## PA3352 Flagellar protein FlgN, Pseudomonas aeruginosa [Q9HYP4]

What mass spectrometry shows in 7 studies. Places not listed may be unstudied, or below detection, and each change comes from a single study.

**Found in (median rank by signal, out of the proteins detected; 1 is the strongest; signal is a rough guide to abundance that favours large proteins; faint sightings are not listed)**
• cultured cells (Pseudomonas aeruginosa with Pseudomonas phage phiKZ) [no. 1200 of 3300 (1 study)]
• cultured cells [no. 1600 of 3300 (5 studies, 1100 to 2000)]

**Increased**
• Pseudomonas aeruginosa cultured in LB medium to early stationary phase; oxaborole-resistant mutant 11 vs wild type: 2.3× (n=4)
• Pseudomonas aeruginosa PAO1 cells; 10 µM D3 vs DMSO: 3× (n=4)

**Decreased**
• Pseudomonas aeruginosa clinical isolate LESB58 grown in cation-adjusted Mueller-Hinton broth; hydrogen peroxide (2 h) vs untreated 2 h control: 3.9× (n=4)
• Pseudomonas aeruginosa clinical isolate LESB58 grown in cation-adjusted Mueller-Hinton broth; carbenicillin (4 h) vs untreated 4 h control: 2.4× (n=4)

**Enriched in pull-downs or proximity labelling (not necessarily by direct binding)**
• streptavidin enrichments of D3 probe-labelled proteins from Pseudomonas aeruginosa PAO1 cells; 20 µM D3 probe enrichment vs DMSO: 2.2× (n=4)
• streptavidin enrichments of D3 probe-labelled proteins from Pseudomonas aeruginosa PAO1 cells; 50 µM D3 probe enrichment vs DMSO: 2.7× (n=4)
• streptavidin enrichments of D3 probe-labelled proteins from Pseudomonas aeruginosa PAO1 cells; 100 µM D3 probe enrichment vs DMSO: 3.6× (n=4)
• streptavidin enrichments of D3 probe-labelled proteins from Pseudomonas aeruginosa PAO1 cells; 10 µM D3 probe enrichment vs DMSO: 2.8× (n=4)